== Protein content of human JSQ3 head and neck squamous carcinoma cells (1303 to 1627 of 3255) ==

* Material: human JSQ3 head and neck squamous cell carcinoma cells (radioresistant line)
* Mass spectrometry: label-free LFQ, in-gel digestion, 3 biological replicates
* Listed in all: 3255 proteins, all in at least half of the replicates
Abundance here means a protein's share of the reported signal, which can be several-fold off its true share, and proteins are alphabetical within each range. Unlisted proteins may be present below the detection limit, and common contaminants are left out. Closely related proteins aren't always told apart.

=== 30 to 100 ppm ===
3-ketoacyl-CoA thiolase, peroxisomal (ACAA1); Golgi resident protein GCP60 (ACBD3); Peroxisomal acyl-coenzyme A oxidase 1 (ACOX1); Double-stranded RNA-specific adenosine deaminase (ADAR); Alkyldihydroxyacetonephosphate synthase, peroxisomal (AGPS); GTP:AMP phosphotransferase AK3, mitochondrial (AK3); Alkaline phosphatase, placental type (ALPP); Annexin A8 (ANXA8); AP-1 complex subunit mu-2 (AP1M2); AP-3 complex subunit delta-1 (AP3D1); Acylamino-acid-releasing enzyme (APEH); ADP-ribosylation factor 6 (ARF6); ADP-ribosylation factor GTPase-activating protein 1 (ARFGAP1); Actin-related protein 2/3 complex subunit 1A (ARPC1A); Asparagine synthetase [glutamine-hydrolyzing] (ASNS); Aspartyl/asparaginyl beta-hydroxylase (ASPH); Copper transport protein ATOX1 (ATOX1); ATP synthase subunit f, mitochondrial (ATP5J2-PTCD1); V-type proton ATPase subunit E 1 (ATP6V1E1); Beta-2-microglobulin (B2M).
Breast cancer anti-estrogen resistance protein 1 (BCAR1); Pre-mRNA-splicing factor SPF27 (BCAS2); Branched-chain-amino-acid aminotransferase, cytosolic (BCAT1); Biliverdin reductase A (BLVRA); 3'(2'),5'-bisphosphate nucleotidase 1 (BPNT1); BRI3-binding protein (BRI3BP); BMP/retinoic acid-inducible neural-specific protein 2 (BRINP2); Core-binding factor subunit beta (CBFB); Coiled-coil domain-containing protein 86 (CCDC86); Cyclin-dependent kinase 6 (CDK6); CCAAT/enhancer-binding protein zeta (CEBPZ); Cofilin-2 (CFL2); Chromodomain-helicase-DNA-binding protein 4 (CHD4); Calcium homeostasis endoplasmic reticulum protein (CHERP); CDGSH iron-sulfur domain-containing protein 2 (CISD2); Chloride intracellular channel protein 3 (CLIC3); Cytosolic non-specific dipeptidase (CNDP2); 2',3'-cyclic-nucleotide 3'-phosphodiesterase (CNP); Bifunctional coenzyme A synthase (COASY); Procollagen galactosyltransferase 1 (COLGALT1).
COP9 signalosome complex subunit 2 (COPS2); COP9 signalosome complex subunit 3 (COPS3); COP9 signalosome complex subunit 5 (COPS5); COP9 signalosome complex subunit 8 (COPS8); Carnitine O-palmitoyltransferase 1, liver isoform (CPT1A); Capping protein-inhibiting regulator of actin dynamics (CRACD); C-terminal-binding protein 2 (CTBP2); Dipeptidyl peptidase 1 (CTSC); CUE domain-containing protein 2 (CUEDC2); Cullin-1 (CUL1); Cullin-4B (CUL4B); Protein CutA (CUTA); Protein CYR61 (CYR61); CXXC motif containing zinc binding protein (CZIB); Dystroglycan 1 (DAG1); Aspartate--tRNA ligase, mitochondrial (DARS2); L-xylulose reductase (DCXR); N(G),N(G)-dimethylarginine dimethylaminohydrolase 1 (DDAH1); Probable ATP-dependent RNA helicase DDX23 (DDX23); ATP-dependent RNA helicase DDX54 (DDX54).
2,4-dienoyl-CoA reductase [(3E)-enoyl-CoA-producing], mitochondrial (DECR1); Deoxyribose-phosphate aldolase (DERA); Dehydrogenase/reductase SDR family member 4 (DHRS4); ATP-dependent DNA/RNA helicase DHX36 (DHX36); Disks large homolog 1 (DLG1); DnaJ homolog subfamily A member 3, mitochondrial (DNAJA3); DnaJ homolog subfamily C member 2 (DNAJC2); DnaJ homolog subfamily C member 8 (DNAJC8); Aspartyl aminopeptidase (DNPEP); Deoxyhypusine hydroxylase (DOHH); Protein dpy-30 homolog (DPY30); Dual specificity protein phosphatase 3 (DUSP3); Cytoplasmic dynein 1 light intermediate chain 2 (DYNC1LI2); EH domain-containing protein 4 (EHD4); Probable RNA-binding protein EIF1AD (EIF1AD); Translation initiation factor eIF2B subunit beta (EIF2B2); ER membrane protein complex subunit 1 (EMC1); ER membrane protein complex subunit 2 (EMC2); Endoplasmic reticulum membrane protein complex subunit 7 (EMC7); ER membrane protein complex subunit 8 (EMC8).
Ribosomal RNA small subunit methyltransferase NEP1 (EMG1); Protein enabled homolog (ENAH); Ephrin type-A receptor 2 (EPHA2); Epoxide hydrolase 1 (EPHX1); Enhancer of rudimentary homolog (ERH); RNA-binding protein EWS (EWSR1); Exosome complex component MTR3 (EXOSC6); WASH complex subunit FAM21C (FAM21C); Protein FAM98A (FAM98A); Peptidyl-prolyl cis-trans isomerase FKBP10 (FKBP10); Ferritin heavy chain (FTH1); Galactokinase (GALK1); Polypeptide N-acetylgalactosaminyltransferase 3 (GALNT3); GTPase-activating protein and VPS9 domain-containing protein 1 (GAPVD1); Elongation factor G, mitochondrial (GFM1); DNA replication complex GINS protein PSF3 (GINS3); Golgi apparatus protein 1 (GLG1); Guanine nucleotide-binding protein G(s) subunit alpha isoforms XLas (GNAS); Guanine nucleotide-binding protein G(I)/G(S)/G(T) subunit beta-1 (GNB1); Nucleolar GTP-binding protein 2 (GNL2).
Golgin subfamily B member 1 (GOLGB1); Glypican-1 (GPC1); COP9 signalosome complex subunit 1 (GPS1); G-rich sequence factor 1 (GRSF1); General transcription factor IIF subunit 1 (GTF2F1); Histone H1.10 (H1-10); Host cell factor 1 (HCFC1); Hepatoma-derived growth factor-related protein 2 (HDGFL2); HEAT repeat-containing protein 1 (HEATR1); Heme-binding protein 2 (HEBP2); Beta-hexosaminidase subunit beta (HEXB); Huntingtin-interacting protein 1-related protein (HIP1R); Hexokinase-1 (HK1); Porphobilinogen deaminase (HMBS); Non-histone chromosomal protein HMG-17 (HMGN2); Heterogeneous nuclear ribonucleoprotein H2 (HNRNPH2); Putative heat shock protein HSP 90-beta 4 (HSP90AB4P); Heat shock 70 kDa protein 4L (HSPA4L); Isopentenyl-diphosphate Delta-isomerase 1 (IDI1); Insulin-like growth factor 2 mRNA-binding protein 2 (IGF2BP2).
Interleukin-18 (IL18); Inverted formin-2 (INF2); IST1 homolog (IST1); Inosine triphosphate pyrophosphatase (ITPA); Chromosome-associated kinesin KIF4A (KIF4A); Kinesin light chain 1 (KLC1); Importin subunit alpha-4 (KPNA3); Ragulator complex protein LAMTOR1 (LAMTOR1); La-related protein 4 (LARP4); Leucine-, glutamate- and lysine-rich protein 1 (LEKR1); DNA ligase 1 (LIG1); Protein lin-7 homolog C (LIN7C); Lysophosphatidylcholine acyltransferase 2 (LPCAT2); Lipolysis-stimulated lipoprotein receptor (LSR); Leucine zipper protein 1 (LUZP1); Acyl-protein thioesterase 2 (LYPLA2); Microtubule-actin cross-linking factor 1, isoforms 1/2/3/5 (MACF1); Mesencephalic astrocyte-derived neurotrophic factor (MANF); Mitogen-activated protein kinase 14 (MAPK14); Serine/threonine-protein kinase MARK2 (MARK2).
Methyl-CpG-binding domain protein 1 (MBD1); Muscleblind-like protein 1 (MBNL1); Membrane-bound acylglycerophosphatidylinositol O-acyltransferase MBOAT7 (MBOAT7); Methionine aminopeptidase 1 (METAP1); Mitochondrial genome maintenance exonuclease 1 (MGME1); MICAL-like protein 1 (MICALL1); Malectin (MLEC); MMS19 nucleotide excision repair protein homolog (MMS19); MOB kinase activator 1A (MOB1A); Methylthioribose-1-phosphate isomerase (MRI1); Large ribosomal subunit protein uL1m (MRPL1); Large ribosomal subunit protein uL11m (MRPL11); Large ribosomal subunit protein uL29m (MRPL47); Large ribosomal subunit protein mL49 (MRPL49); Small ribosomal subunit protein uS15m (MRPS15); Small ribosomal subunit protein bS16m (MRPS16); Small ribosomal subunit protein mS40 (MRPS18B); Small ribosomal subunit protein mS25 (MRPS25); 28S ribosomal protein S27, mitochondrial (MRPS27); Small ribosomal subunit protein mS31 (MRPS31).
Small ribosomal subunit protein mS35 (MRPS35); Small ribosomal subunit protein uS9m (MRPS9); Ribosome-recycling factor, mitochondrial (MRRF); DNA mismatch repair protein Msh6 (MSH6); Myotrophin (MTPN); Myosin-10 (MYH10); Myosin light chain 1/3, skeletal muscle isoform (MYL1); Unconventional myosin-Ie (MYO1E); N-acetyl-D-glucosamine kinase (NAGK); Gamma-soluble NSF attachment protein (NAPG); Condensin complex subunit 3 (NCAPG); Condensin complex subunit 2 (NCAPH); Nuclear cap-binding protein subunit 1 (NCBP1); Nicalin (NCLN); Protein NDRG1 (NDRG1); Protein NDRG3 (NDRG3); NADH dehydrogenase [ubiquinone] 1 alpha subcomplex subunit 8 (NDUFA8); NADH dehydrogenase [ubiquinone] 1 alpha subcomplex subunit 9, mitochondrial (NDUFA9); Ubiquitin-like protein NEDD8 (NEDD8); 60S ribosome subunit biogenesis protein NIP7 homolog (NIP7).
Neurolysin, mitochondrial (NLN); U3 small nucleolar RNA-associated protein NOL7 (NOL7); GTPase NRas (NRAS); Bis(5'-nucleosyl)-tetraphosphatase [asymmetrical] (NUDT2); Diphosphoinositol polyphosphate phosphohydrolase 2 (NUDT4); Nuclear pore complex protein Nup214 (NUP214); Nucleoporin Nup37 (NUP37); Nucleoredoxin (NXN); Opioid growth factor receptor (OGFR); Dynamin-like GTPase OPA1, mitochondrial (OPA1); OTU domain-containing protein 6B (OTUD6B); Protein PBDC1 (PBDC1); Lymphokine-activated killer T-cell-originated protein kinase (PBK); Programmed cell death protein 10 (PDCD10); Programmed cell death protein 5 (PDCD5); Programmed cell death protein 6 (PDCD6); Pyruvate dehydrogenase E1 component subunit beta, mitochondrial (PDHB); Pyridoxal-dependent decarboxylase domain-containing protein 1 (PDXDC1); Peflin (PEF1); Prefoldin subunit 4 (PFDN4).
ATP-dependent 6-phosphofructokinase, liver type (PFKL); Glycerol-3-phosphate phosphatase (PGP); 14 kDa phosphohistidine phosphatase (PHPT1); Phosphatidylinositol-binding clathrin assembly protein (PICALM); Phosphatidylinositol transfer protein alpha isoform (PITPNA); Pyridoxal phosphate homeostasis protein (PLPBP); Plastin-1 (PLS1); Mitochondrial-processing peptidase subunit beta (PMPCB); DNA polymerase epsilon subunit 3 (POLE3); DNA-directed RNA polymerases I, II, and III subunit RPABC1 (POLR2E); DNA-directed RNA polymerases I, II, and III subunit RPABC3 (POLR2H); NADPH--cytochrome P450 reductase (POR); Peptidyl-prolyl cis-trans isomerase D (PPID); Peptidyl-prolyl cis-trans isomerase (PPIH); Serine/threonine-protein phosphatase PP1-beta catalytic subunit (PPP1CB); Protein phosphatase 1 regulatory subunit 14B (PPP1R14B); Serine/threonine-protein phosphatase 2A 55 kDa regulatory subunit B alpha isoform (PPP2R2A); Serine/threonine-protein phosphatase 2A 56 kDa regulatory subunit delta isoform (PPP2R5D); Serine/threonine-protein phosphatase 6 regulatory subunit 3 (PPP6R3); cAMP-dependent protein kinase type II-alpha regulatory subunit (PRKAR2A).
Major prion protein (PRNP); Phosphoribosyl pyrophosphate synthase-associated protein 2 (PRPSAP2); Paraspeckle component 1 (PSPC1); Prostaglandin E synthase 2 (PTGES2); Tyrosine-protein phosphatase non-receptor type 11 (PTPN11); Transcriptional activator protein Pur-alpha (PURA); Pyrroline-5-carboxylate reductase 3 (PYCRL); Ras-related protein Rab-8A (RAB8A); DNA repair protein RAD50 (RAD50); Ras-related protein Rap-2b (RAP2B); ATP-dependent DNA helicase Q1 (RECQL); Oligoribonuclease, mitochondrial (REXO2); Replication factor C subunit 3 (RFC3); Regulator of microtubule dynamics protein 1 (RMDN1); Replication protein A 14 kDa subunit (RPA3); Ribosomal protein uL30-like (RPL7L1); Protein S100-A14 (S100A14); Protein S100-A9 (S100A9); Protein S100-P (S100P); Sterile alpha motif domain-containing protein 9 (SAMD9).
Histone deacetylase complex subunit SAP18 (SAP18); Specifically androgen-regulated gene protein (SARG); Protein SCO1 homolog, mitochondrial (SCO1); Protein scribble homolog (SCRIB); Secernin-1 (SCRN1); Syndecan-4 (SDC4); Stromal cell-derived factor 2-like protein 1 (SDF2L1); Succinate dehydrogenase [ubiquinone] iron-sulfur subunit, mitochondrial (SDHB); Signal peptidase complex catalytic subunit SEC11A (SEC11A); Protein SEC13 homolog (SEC13); Vesicle-trafficking protein SEC22b (SEC22B); Protein transport protein Sec23A (SEC23A); Translocation protein SEC63 homolog (SEC63); Selenoprotein S (SELENOS); Selenide, water dikinase 1 (SEPHS1); Leukocyte elastase inhibitor (SERPINB1); Sideroflexin-1 (SFXN1); Monocarboxylate transporter 1 (SLC16A1); ADP/ATP translocase 3 (SLC25A6); Solute carrier family 2, facilitated glucose transporter member 1 (SLC2A1).
Survival of motor neuron-related-splicing factor 30 (SMNDC1); Synaptosomal-associated protein 23 (SNAP23); Synaptosomal-associated protein 29 (SNAP29); Alpha-synuclein (SNCA); U2 small nuclear ribonucleoprotein B'' (SNRPB2); U1 small nuclear ribonucleoprotein C (SNRPC); Signal peptidase complex subunit 3 (SPCS3); Sepiapterin reductase (SPR); Signal recognition particle receptor subunit alpha (SRPRA); Stomatin (STOM); Syntaxin-12 (STX12); Syntaxin-7 (STX7); Succinate--CoA ligase [ADP-forming] subunit beta, mitochondrial (SUCLA2); Succinate--CoA ligase [ADP/GDP-forming] subunit alpha, mitochondrial (SUCLG1); Symplekin (SYMPK); Synaptophysin-like protein 1 (SYPL1); Transgelin (TAGLN); F-box-like/WD repeat-containing protein TBL1XR1 (TBL1XR1); Transducin beta-like protein 2 (TBL2); Transcription elongation regulator 1 (TCERG1).
Dimethyladenosine transferase 2, mitochondrial (TFB2M); Probable tRNA(His) guanylyltransferase (THG1L); Nucleolysin TIAR (TIAL1); Mitochondrial import inner membrane translocase subunit TIM44 (TIMM44); Thymidine kinase, cytosolic (TK1); Calcium load-activated calcium channel (TMCO1); Transmembrane emp24 domain-containing protein 4 (TMED4); Transmembrane emp24 domain-containing protein 7 (TMED7); Mitochondrial import receptor subunit TOM70 (TOMM70); Tumor protein D53 (TPD52L1); Transformer-2 protein homolog alpha (TRA2A); Pachytene checkpoint protein 2 homolog (TRIP13); Thyroid receptor-interacting protein 6 (TRIP6); Telomerase RNA component interacting RNase (TRIR); tRNA (adenine(58)-N(1))-methyltransferase catalytic subunit TRMT61A (TRMT61A); Translin-associated protein X (TSNAX); Tubulin gamma-1 chain (TUBG1); Twinfilin-1 (TWF1); Twinfilin-2 (TWF2); Ubiquitin-like modifier-activating enzyme 6 (UBA6).
Ubiquitin-associated protein 2-like (UBAP2L); Ubiquitin-conjugating enzyme E2 C (UBE2C); Ubiquitin-conjugating enzyme E2 H (UBE2H); Ubiquitin-conjugating enzyme E2 T (UBE2T); Ubiquitin-conjugating enzyme E2 Z (UBE2Z); Ubiquitin-like protein 4A (UBL4A); Ubiquitin-like domain-containing CTD phosphatase 1 (UBLCP1); E3 ubiquitin-protein ligase UBR4 (UBR4); Nucleolar transcription factor 1 (UBTF); Uridine-cytidine kinase 2 (UCK2); Ubiquitin recognition factor in ER-associated degradation protein 1 (UFD1); E3 UFM1-protein ligase 1 (UFL1); Ubiquitin carboxyl-terminal hydrolase 15 (USP15); U4/U6.U5 tri-snRNP-associated protein 2 (USP39); Ubiquitin carboxyl-terminal hydrolase 48 (USP48); Ubiquitin carboxyl-terminal hydrolase 7 (USP7); Vesicle-associated membrane protein 8 (VAMP8); Vacuolar protein sorting-associated protein 4B (VPS4B); WD repeat-containing protein 18 (WDR18); WD repeat-containing protein 64 (WDR64).
Xin actin-binding repeat-containing protein 2 (XIRP2); Tyrosine--tRNA ligase, mitochondrial (YARS2); Zinc finger CCCH domain-containing protein 14 (ZC3H14); Zinc finger protein-like 1 (ZFPL1); CAAX prenyl protease 1 homolog (ZMPSTE24).